# Drosophila melanogaster Beta-alanine synthase (pyd3)

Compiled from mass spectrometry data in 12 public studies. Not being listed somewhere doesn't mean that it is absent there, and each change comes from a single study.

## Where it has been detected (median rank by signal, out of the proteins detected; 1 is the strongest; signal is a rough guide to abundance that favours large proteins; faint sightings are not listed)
- prepupa — rank 1200 of 6900 (1 study)
- larva — rank 1100 of 5100 (2 studies, 750 to 1400)
- head — rank 1300 of 5300 (3 studies, 1100 to 1700)
- testis — rank 1400 of 5700 (1 study)
- S2R+ cells — rank 1300 of 4200 (1 study)
- whole body — rank 1600 of 4900 (2 studies, 1200 to 2100)
- female reproductive tract — rank 960 of 1700 (1 study)

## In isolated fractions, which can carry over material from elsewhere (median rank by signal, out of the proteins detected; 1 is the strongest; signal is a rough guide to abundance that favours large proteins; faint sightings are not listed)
- L2-4 cells, cytoplasm — rank 810 of 3300 (1 study)

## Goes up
- dissected guts of adult male Drosophila melanogaster; P. entomophila infection (6 h) vs uninfected: 1.8-fold (n=5)
- dissected guts of adult male Drosophila melanogaster; P. entomophila infection (16 h) vs uninfected: 2.4-fold (n=5)
- dissected guts of adult female Drosophila melanogaster; P. entomophila infection (16 h) vs uninfected: 3.5-fold (n=5)
- midguts of w1118 Drosophila melanogaster animals; 0 h RPF vs -4 h RPF: 2.2-fold (n=4)

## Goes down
- Drosophila S2R+ cells; Virilizer knockdown vs lacZ control knockdown: 2-fold (n=4)